**MMV1578884 versus untreated P. falciparum 3D7-infected red blood cells: metabolite changes**

Purified P. falciparum 3D7-infected human red blood cells were treated for 2.5 hours with ten times the IC50 of MMV1578884 and compared with untreated cells. The parasite cannot salvage pyrimidines and builds them de novo from carbamoyl aspartate through dihydroorotate and orotate. Orotate is then joined to PRPP to make the first pyrimidine nucleotide.

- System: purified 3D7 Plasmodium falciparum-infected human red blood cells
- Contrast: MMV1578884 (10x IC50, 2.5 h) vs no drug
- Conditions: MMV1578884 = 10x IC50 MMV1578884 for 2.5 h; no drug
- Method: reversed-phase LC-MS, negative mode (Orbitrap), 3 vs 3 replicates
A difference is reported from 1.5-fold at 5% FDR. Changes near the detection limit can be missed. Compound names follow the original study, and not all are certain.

Of 150 compounds tested, 10 were higher and 18 lower in “MMV1578884” than in “no drug”.

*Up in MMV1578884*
Dihydroorotic acid: 6.3x; Orotic acid: 5.3x; N-Carbamoylaspartic acid: 4.7x; CDP: 2.3x; dTMP: 1.7x; dCDP: 1.7x; dAMP: 1.7x; dTDP: 1.7x; UDP: 1.6x; N-Acetylglutamic acid: 1.6x.

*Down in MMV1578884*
Val-Asp-Pro-Val-Asn-Phe: 5.6x; PRPP: 4.7x; Pro-Val-Asn-Phe: 4.1x; Asp-Leu-His: 2.8x; His-Val-Asp-Asp: 2.7x; Pro-Glu-Glu-Lys: 2.6x; Asp-Leu-Ser: 2.4x; Pantetheine: 2.3x; Pro-Glu-Glu: 2.3x; Pro-Glu: 2.2x; S-Ribosylhomocysteine: 2.1x; Pro-Asp: 1.9x; Ser-Ile-Asp: 1.9x; Acetyl-CoA: 1.9x; Pyrophosphate: 1.8x; Val-Asp: 1.6x; Ser-Asp: 1.6x.
N-Acetylornithine: 1.5x.

The early pyrimidine intermediates N-carbamoylaspartate, dihydroorotate and orotate rise 4.7- to 6.3-fold while PRPP falls 4.7-fold. This pattern fits a shortage of PRPP limiting the joining of orotate to PRPP, although the compound's primary target may lie elsewhere. Globin-derived peptides from hemoglobin digestion also drop, by up to 5.6-fold.